ZHD1 – Zinc-finger homeodomain protein 1, Arabidopsis thaliana

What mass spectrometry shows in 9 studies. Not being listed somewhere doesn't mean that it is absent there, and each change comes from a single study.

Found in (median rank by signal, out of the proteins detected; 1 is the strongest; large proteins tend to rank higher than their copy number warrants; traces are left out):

* whole plant — #2600 of 10000 (1 study)
* rosette — #1100 of 1600 (1 study)
* seed — #2600 of 7800 (1 study)
* seedling — #2600 of 5800 (4 studies, 2000 to 3900)

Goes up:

* whole seedlings of Arabidopsis thaliana Col-0 grown 3 days in the dark; 24 h white light vs 0 h (etiolated): 3.2x (n=3)
* whole seedlings of Arabidopsis thaliana Col-0 grown 3 days in the dark; 72 h white light vs 0 h (etiolated): 2.6x (n=3)
* whole seedlings of Arabidopsis thaliana Col-0 grown 3 days in the dark; 96 h white light vs 0 h (etiolated): 3.1x (n=3)

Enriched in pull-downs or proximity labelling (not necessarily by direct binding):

* anti-GFP pull-downs from nucleus-enriched extracts of 10-day-old Arabidopsis thaliana seedlings; ACINUS-VENUS-TurboID pull-down vs YFP-TurboID control pull-down: quantified only in ACINUS bait (n=3)